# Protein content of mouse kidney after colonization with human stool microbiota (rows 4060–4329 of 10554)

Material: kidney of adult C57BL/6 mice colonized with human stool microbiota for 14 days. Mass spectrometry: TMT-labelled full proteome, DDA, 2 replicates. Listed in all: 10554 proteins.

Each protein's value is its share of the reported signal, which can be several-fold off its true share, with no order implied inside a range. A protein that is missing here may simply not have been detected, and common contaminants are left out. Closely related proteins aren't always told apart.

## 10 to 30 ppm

| symbol | protein name |
| --- | --- |
| Abcg1 | ATP-binding cassette sub-family G member 1 |
| Abhd2 | Monoacylglycerol lipase ABHD2 |
| Adra2b | Alpha-2B adrenergic receptor |
| Agpat2 | 1-acyl-sn-glycerol-3-phosphate acyltransferase beta |
| Agtpbp1 | Cytosolic carboxypeptidase 1 |
| Ahsa2 | Activator of 90 kDa heat shock protein ATPase homolog 2 |
| Aldoart2 | Fructose-bisphosphate aldolase |
| Alg11 | GDP-Man:Man(3)GlcNAc(2)-PP-Dol alpha-1,2-mannosyltransferase |
| Ap4e1 | AP-4 complex subunit epsilon-1 |
| Apom | Apolipoprotein M |
| Arfip2 | Arfaptin-2 |
| Arhgap23 | Rho GTPase-activating protein 23 |
| Arhgef6 | Rho guanine nucleotide exchange factor 6 |
| Arl1 | ADP-ribosylation factor-like protein 1 |
| Armc10 | Armadillo repeat-containing protein 10 |
| Armc6 | Armadillo repeat-containing protein 6 |
| Ascc1 | Activating signal cointegrator 1 complex subunit 1 |
| Ascc2 | Activating signal cointegrator 1 complex subunit 2 |
| Asns | Asparagine synthetase [glutamine-hydrolyzing] |
| Atp2a3 | Sarcoplasmic/endoplasmic reticulum calcium ATPase 3 |
| Atp6ap1 | V-type proton ATPase subunit S1 |
| Babam1 | BRISC and BRCA1-A complex member 1 |
| Bag2 | BAG family molecular chaperone regulator 2 |
| Bap1 | Ubiquitin carboxyl-terminal hydrolase BAP1 |
| Bccip | BRCA2 and CDKN1A-interacting protein |
| Bckdhb | 2-oxoisovalerate dehydrogenase subunit beta, mitochondrial |
| Bmp2k | BMP-2-inducible protein kinase |
| Btbd8 | BTB/POZ domain-containing protein 8 |
| Btd | Biotinidase |
| Cacna1a | Voltage-dependent P/Q-type calcium channel subunit alpha-1A |
| Capn7 | Calpain-7 |
| Caskin2 | Caskin-2 |
| Casr | Extracellular calcium-sensing receptor |
| Cavin3 | Caveolae-associated protein 3 |
| Cbr3 | Carbonyl reductase [NADPH] 3 |
| Ccdc141 | Coiled-coil domain-containing protein 141 |
| Cdc23 | Cell division cycle protein 23 homolog |
| Cdc42bpg | Serine/threonine-protein kinase MRCK gamma |
| Cdc42ep4 | Cdc42 effector protein 4 |
| Cdh11 | Cadherin-11 |
| Cds2 | Phosphatidate cytidylyltransferase 2 |
| Cemip2 | Cell surface hyaluronidase |
| Cfhr4 | Complement factor H-related 4 |
| Chgb | Secretogranin-1 |
| Cnot10 | CCR4-NOT transcription complex subunit 10 |
| Cntn2 | Contactin-2 |
| Col4a3 | Collagen alpha-3(IV) chain |
| Commd1 | COMM domain-containing protein 1 |
| Commd8 | COMM domain-containing protein 8 |
| Cops6 | COP9 signalosome complex subunit 6 |
| Cox16 | Cytochrome c oxidase assembly protein COX16 homolog, mitochondrial |
| Cox17 | Cytochrome c oxidase copper chaperone |
| Cox7a2l | Cytochrome c oxidase subunit 7A2-like, mitochondrial |
| Cpne6 | Copine-6 |
| Cpsf2 | Cleavage and polyadenylation specificity factor subunit 2 |
| Creg1 | Protein CREG1 |
| Crnkl1 | Crooked neck-like protein 1 |
| Cstf1 | Cleavage stimulation factor subunit 1 |
| Cuta | Protein CutA |
| Cyba | Cytochrome b-245 light chain |
| D17h6s53e | Uncharacterized protein C6orf47 homolog |
| Dctn5 | Dynactin subunit 5 |
| Ddx18 | ATP-dependent RNA helicase DDX18 |
| Ddx27 | Probable ATP-dependent RNA helicase DDX27 |
| Dennd3 | DENN domain-containing protein 3 |
| Dennd5a | DENN domain-containing protein 5A |
| Dgkq | Diacylglycerol kinase theta |
| Dhx16 | RNA helicase |
| Dhx37 | DEAH (Asp-Glu-Ala-His) box polypeptide 37 |
| Dip2a | Disco-interacting protein 2 homolog A |
| Dlgap1 | Disks large-associated protein 1 |
| Dnajc30 | DnaJ homolog subfamily C member 30, mitochondrial |
| Dnttip2 | Deoxynucleotidyltransferase terminal-interacting protein 2 |
| Dop1b | Protein DOP1B |
| Ebp | 3-beta-hydroxysteroid-Delta(8),Delta(7)-isomerase |
| Eif2b2 | Translation initiation factor eIF2B subunit beta |
| Eif2d | Eukaryotic translation initiation factor 2D |
| Elmo2 | Engulfment and cell motility protein 2 |
| Elovl2 | Very long chain fatty acid elongase 2 |
| Eml3 | Echinoderm microtubule-associated protein-like 3 |
| Eny2 | Transcription and mRNA export factor ENY2 |
| Epg5 | Ectopic P granules protein 5 homolog |
| Epm2aip1 | EPM2A-interacting protein 1 |
| Ergic1 | Endoplasmic reticulum-Golgi intermediate compartment protein 1 |
| Erlec1 | Endoplasmic reticulum lectin 1 |
| Ermn | Ermin |
| Evi5l | Ecotropic viral integration site 5-like |
| Exosc2 | Exosome complex component RRP4 |
| Fads3 | Fatty acid desaturase 3 |
| Fam50a | Protein FAM50A |
| Fam98a | Protein FAM98A |
| Fbp2 | Fructose-1,6-bisphosphatase isozyme 2 |
| Fig4 | Polyphosphoinositide phosphatase |
| Gabarap | Gamma-aminobutyric acid receptor-associated protein |
| Gadd45gip1 | Large ribosomal subunit protein mL64 |
| Galc | Galactocerebrosidase |
| Galnt3 | Polypeptide N-acetylgalactosaminyltransferase 3 |
| Galnt7 | N-acetylgalactosaminyltransferase 7 |
| Ganc | Neutral alpha-glucosidase C |
| Gatd1 | Glutamine amidotransferase-like class 1 domain-containing protein 1 |
| Gng11 | Guanine nucleotide-binding protein G(I)/G(S)/G(O) subunit gamma-11 |
| Gnpnat1 | Glucosamine 6-phosphate N-acetyltransferase |
| Golm2 | Protein GOLM2 |
| Gpsm1 | G-protein-signaling modulator 1 |
| Guca2b | Guanylate cyclase activator 2B |
| Hcls1 | Hematopoietic lineage cell-specific protein |
| Homer3 | Homer protein homolog 3 |
| Ido2 | Indoleamine 2,3-dioxygenase 2 |
| Ifi204 | Interferon-activable protein 204 |
| Ift81 | Intraflagellar transport protein 81 homolog |
| Ighg2b | Immunoglobulin heavy constant gamma 2B |
| Inf2 | Inverted formin-2 |
| Inpp5j | Phosphatidylinositol 4,5-bisphosphate 5-phosphatase A |
| Irf2bp2 | Interferon regulatory factor 2-binding protein 2 |
| Isca1 | Iron-sulfur cluster assembly 1 homolog, mitochondrial |
| Itpa | Inosine triphosphate pyrophosphatase |
| Kbtbd11 | Kelch repeat and BTB domain-containing protein 11 |
| Kdsr | 3-ketodihydrosphingosine reductase |
| Kifap3 | Kinesin-associated protein 3 |
| Klhdc7a | Kelch domain-containing protein 7A |
| Kpna1 | Importin subunit alpha-5 |
| Krr1 | KRR1 small subunit processome component homolog |
| Ksr1 | Kinase suppressor of Ras 1 |
| Lamtor3 | Ragulator complex protein LAMTOR3 |
| Lclat1 | Lysocardiolipin acyltransferase 1 |
| Lgals9 | Galectin-9 |
| Lsm14a | Protein LSM14 homolog A |
| Lsm6 | U6 snRNA-associated Sm-like protein LSm6 |
| Lyst | Lysosomal-trafficking regulator |
| Map2k3 | Dual specificity mitogen-activated protein kinase kinase 3 |
| Map4k4 | Mitogen-activated protein kinase kinase kinase kinase 4 |
| Mapk14 | Mitogen-activated protein kinase 14 |
| Mettl27 | Methyltransferase-like 27 |
| Mmgt1 | ER membrane protein complex subunit 5 |
| Mocos | Molybdenum cofactor sulfurase |
| Mrpl44 | Large ribosomal subunit protein mL44 |
| Mrpl50 | Large ribosomal subunit protein mL50 |
| Mrps11 | Small ribosomal subunit protein uS11m |
| Mterf2 | Transcription termination factor 2, mitochondrial |
| Mtif3 | Translation initiation factor IF-3, mitochondrial |
| Mtmr1 | Phosphatidylinositol-3-phosphate phosphatase MTMR1 |
| Mtnd1 | NADH-ubiquinone oxidoreductase chain 1 |
| Naaa | N-acylethanolamine-hydrolyzing acid amidase |
| Nadsyn1 | Glutamine-dependent NAD(+) synthetase |
| Nars2 | Asparaginyl-tRNA synthetase |
| Nav1 | Neuron navigator 1 |
| Nav2 | Neuron navigator 2 |
| Nbeal1 | Neurobeachin-like 1 |
| Nrxn2 | Neurexin-2 |
| Nrxn3 | Neurexin-3 |
| Nudt9 | ADP-ribose pyrophosphatase, mitochondrial |
| Nvl | Nuclear valosin-containing protein-like |
| Ociad2 | OCIA domain-containing protein 2 |
| Oma1 | Metalloendopeptidase OMA1, mitochondrial |
| Oscp1 | Protein OSCP1 |
| Pard3b | Partitioning defective 3 homolog B |
| Pard6b | Partitioning defective 6 homolog beta |
| Pde4a | 3',5'-cyclic-AMP phosphodiesterase 4A |
| Pelp1 | Proline-, glutamic acid- and leucine-rich protein 1 |
| Pex12 | Peroxisome assembly protein 12 |
| Pex5 | Peroxisomal targeting signal 1 receptor |
| Phactr2 | Phosphatase and actin regulator |
| Phf5a | PHD finger-like domain-containing protein 5A |
| Pik3ca | Phosphatidylinositol 4,5-bisphosphate 3-kinase catalytic subunit alpha isoform |
| Pik3cb | Phosphatidylinositol 4,5-bisphosphate 3-kinase catalytic subunit beta isoform |
| Pkd2 | Polycystin-2 |
| Plbd2 | Putative phospholipase B-like 2 |
| Plcg2 | 1-phosphatidylinositol 4,5-bisphosphate phosphodiesterase gamma-2 |
| Pld1 | Phospholipase D1 |
| Plekhd1 | Pleckstrin homology domain-containing family D member 1 |
| Plgrkt | Plasminogen receptor (KT) |
| Plxnd1 | Plexin-D1 |
| Pnkd | Probable thioesterase PNKD |
| Pnpla7 | Patatin-like phospholipase domain-containing protein 7 |
| Ppip5k1 | Inositol hexakisphosphate and diphosphoinositol-pentakisphosphate kinase 1 |
| Ppp2ca | Serine/threonine-protein phosphatase 2A catalytic subunit alpha isoform |
| Ppp2r3a | 3222402P14Rik protein |
| Ppp4r1 | Serine/threonine-protein phosphatase 4 regulatory subunit 1 |
| Ppp4r2 | Serine/threonine-protein phosphatase 4 regulatory subunit 2 |
| Ppp6c | Serine/threonine-protein phosphatase 6 catalytic subunit |
| Ppp6r2 | Serine/threonine-protein phosphatase 6 regulatory subunit 2 |
| Prex1 | Phosphatidylinositol 3,4,5-trisphosphate-dependent Rac exchanger 1 protein |
| Prkab1 | 5'-AMP-activated protein kinase subunit beta-1 |
| Prmt3 | Protein arginine N-methyltransferase 3 |
| Prom2 | Prominin-2 |
| Prorp | Mitochondrial ribonuclease P catalytic subunit |
| Prpf39 | Pre-mRNA-processing factor 39 |
| Psmd10 | 26S proteasome non-ATPase regulatory subunit 10 |
| Ptcd1 | Pentatricopeptide repeat-containing protein 1, mitochondrial |
| Ptgfrn | Prostaglandin F2 receptor negative regulator |
| Ptgr1 | Prostaglandin reductase 1 |
| Ptprj | Receptor-type tyrosine-protein phosphatase eta |
| Pus1 | Pseudouridylate synthase 1 homolog |
| Rab22a | Ras-related protein Rab-22A |
| Rab5if | GEL complex subunit OPTI |
| Rabepk | Rab9 effector protein with kelch motifs |
| Ralgapa2 | Ral GTPase-activating protein subunit alpha-2 |
| Rasa1 | RAS p21 protein activator 1 |
| Rbm27 | RNA-binding protein 27 |
| Rbm3 | RNA-binding protein 3 |
| Rbm33 | RNA-binding protein 33 |
| Rcn2 | Reticulocalbin-2 |
| Rcsd1 | CapZ-interacting protein |
| Rela | Transcription factor p65 |
| Rims2 | Regulating synaptic membrane exocytosis protein 2 |
| Riok3 | Serine/threonine-protein kinase RIO3 |
| Rmc1 | Regulator of MON1-CCZ1 complex |
| Rp2 | Protein XRP2 |
| Rpap1 | RNA polymerase II-associated protein 1 |
| Rps6ka5 | Ribosomal protein S6 kinase alpha-5 |
| Rraga | Ras-related GTP-binding protein A |
| S1pr1 | Sphingosine 1-phosphate receptor 1 |
| Sbf2 | Myotubularin-related protein 13 |
| Scn1a | Sodium channel protein type 1 subunit alpha |
| Sdc4 | Syndecan-4 |
| Sema7a | Semaphorin-7A |
| Sh3d19 | SH3 domain-containing protein 19 |
| Slc13a2 | Solute carrier family 13 member 2 |
| Slc22a4 | Solute carrier family 22 member 4 |
| Slc44a1 | Choline transporter-like protein 1 |
| Slc4a7 | Sodium bicarbonate cotransporter 3 |
| Slc51b | Organic solute transporter subunit beta |
| Slc5a11 | Sodium/myo-inositol cotransporter 2 |
| Smarcb1 | SWI/SNF-related matrix-associated actin-dependent regulator of chromatin subfamily B member 1 |
| Snx15 | Sorting nexin-15 |
| Spag7 | Sperm-associated antigen 7 |
| Srr | Serine racemase |
| Ssr4 | Translocon-associated protein subunit delta |
| Stau2 | Double-stranded RNA-binding protein Staufen homolog 2 |
| Steap3 | Metalloreductase STEAP3 |
| Stk3 | Serine/threonine-protein kinase 3 |
| Tars3 | Threonine--tRNA ligase 2, cytoplasmic |
| Tat | Tyrosine aminotransferase |
| Tbck | TBC domain-containing protein kinase-like protein |
| Tbl3 | Transducin beta-like protein 3 |
| TCAIM | T-cell activation inhibitor, mitochondrial |
| Tcf25 | Ribosome quality control complex subunit TCF25 |
| Tefm | Transcription elongation factor, mitochondrial |
| Them6 | Protein THEM6 |
| Thoc1 | THO complex subunit 1 |
| Thoc3 | THO complex subunit 3 |
| Tmem43 | Transmembrane protein 43 |
| Tmem87a | Transmembrane protein 87A |
| Tollip | Toll-interacting protein |
| Tprn | Taperin |
| Trip4 | Activating signal cointegrator 1 |
| Trmt1 | tRNA (guanine(26)-N(2))-dimethyltransferase |
| Trmt5 | tRNA (guanine(37)-N(1))-methyltransferase |
| Trmt6 | tRNA (adenine(58)-N(1))-methyltransferase non-catalytic subunit TRM6 |
| Trmu | Mitochondrial tRNA-specific 2-thiouridylase 1 |
| Ttc21b | Tetratricopeptide repeat protein 21B |
| Tyk2 | Non-receptor tyrosine-protein kinase TYK2 |
| Ugt8 | 2-hydroxyacylsphingosine 1-beta-galactosyltransferase |
| Usp6nl | USP6 N-terminal-like protein |
| Vamp7 | Vesicle-associated membrane protein 7 |
| Vcam1 | Vascular cell adhesion protein 1 |
| Vnn1 | Pantetheinase |
| Vti1b | Vesicle transport through interaction with t-SNAREs homolog 1B |
| Wdr13 | WD repeat-containing protein 13 |
| Wnk2 | Serine/threonine-protein kinase WNK2 |
| Xpo4 | Exportin-4 |
| Xpot | Exportin-T |
| Yap1 | Transcriptional coactivator YAP1 |
| Ythdc1 | YTH domain-containing protein 1 |
| Zc3h7b | Zinc finger CCCH type-containing 7B |
| Zfyve16 | Zinc finger FYVE domain-containing protein 16 |
| Zfyve26 | Zinc finger FYVE domain-containing protein 26 |
| Zfyve9 | Zinc finger FYVE domain-containing protein |
| Zkscan16 | Zinc finger with KRAB and SCAN domains 16 |
| Znf598 | E3 ubiquitin-protein ligase ZNF598 |